**RIBA1 (Bifunctional riboflavin biosynthesis protein RIBA 1, chloroplastic), Arabidopsis thaliana [P47924]**

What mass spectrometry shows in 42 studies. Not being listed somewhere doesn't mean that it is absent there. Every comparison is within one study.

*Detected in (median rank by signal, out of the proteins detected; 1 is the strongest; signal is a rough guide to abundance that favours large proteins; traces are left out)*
• rosette  rank 1000 of 3100 (4 studies, 510 to 1200)
• whole plant  rank 1600 of 4800 (4 studies, 250 to 2600)
• seedling  rank 1500 of 4200 (16 studies, middle half 1200 to 1900)
• shoot  rank 1600 of 4400 (5 studies, 780 to 2100)
• leaf  rank 1700 of 3200 (4 studies, 1200 to 2000)
• root  rank 2500 of 6600 (5 studies, 1300 to 2900)
• seedling (Arabidopsis thaliana with Actinacidiphila bryophytorum)  rank 1500 of 2400 (1 study)
• seedling (Arabidopsis thaliana with Actinacidiphila cocklensis)  rank 1600 of 2400 (1 study)
• leaf epidermis (Arabidopsis thaliana with Fusarium graminearum)  rank 2100 of 3600 (1 study)
• cell suspension culture  rank 2800 of 4800 (1 study)
• cultured cells  rank 3100 of 5100 (2 studies, 2300 to 4000)
• seed  rank 4800 of 7800 (1 study)

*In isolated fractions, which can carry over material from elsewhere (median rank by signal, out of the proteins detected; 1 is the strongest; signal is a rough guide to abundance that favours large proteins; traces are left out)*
• cell suspension culture, soluble fraction  rank 1700 of 6000 (1 study)

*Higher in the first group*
• leaves of 28-day-old Arabidopsis thaliana plants; pNHP1 line vs wild type: 1.8× (n=3)
• seeds of Arabidopsis thaliana Col-0; 48 h vs 26 h after imbibition: 2.2× (n=3)
• seeds of Arabidopsis thaliana accession Col-0; imbibed (48 h) vs after-ripened seeds, monosomal fraction: 8.5× (n=3)
• seeds of Arabidopsis thaliana accession Col-0; imbibed (48 h) vs freshly harvested seeds, polysomal fraction: 4.9× (n=3)
• seedlings of Arabidopsis thaliana Col-0; clpc1 mutant vs wild type: 1.8× (n=3)
• seedlings of Arabidopsis thaliana Col-0; gun1-101 clpc1 double mutant (20 days) vs wild type (11 days): 2.1× (n=3)

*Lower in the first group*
• seeds of Arabidopsis thaliana accession Cvi-0 vs seeds of Arabidopsis thaliana accession Col-0; Cvi-0 vs Col-0, imbibed seeds, monosomal fraction: 3.5× (n=3)
• seeds of Arabidopsis thaliana accession Cvi-0 vs seeds of Arabidopsis thaliana accession Col-0; Cvi-0 vs Col-0, imbibed seeds, polysomal fraction: 3× (n=3)
• Arabidopsis thaliana Col-0 plants; carbon starvation vs control with carbon: 1.6× (n=4)
• Arabidopsis thaliana Col-0 plants; nitrogen starvation vs control with nitrogen: 2× (n=4)
• Arabidopsis thaliana plants; carbon starvation vs control with carbon, in atg5 knockout: 2.3× (n=4)
• Arabidopsis thaliana plants; nitrogen starvation vs control with nitrogen, in atg5 knockout: 3× (n=4); this study has 4 more such comparisons

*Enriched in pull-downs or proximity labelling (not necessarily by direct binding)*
• click-enriched newly synthesized proteins from Arabidopsis thaliana seedlings; AHA-labelled click enrichment vs no-AHA control: 3× (n=4)